## Danio rerio trappc12 Trafficking protein particle complex subunit 12

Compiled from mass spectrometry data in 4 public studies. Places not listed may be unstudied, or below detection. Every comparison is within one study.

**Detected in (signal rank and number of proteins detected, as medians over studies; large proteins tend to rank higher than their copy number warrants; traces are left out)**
ventricle; no. 2400 of 5000 (1 study)
PAC2 cells; no. 2700 of 6400 (1 study)
atrium; no. 2800 of 5300 (1 study)
embryo; no. 2400 of 3800 (1 study)
liver; no. 3300 of 5200 (1 study)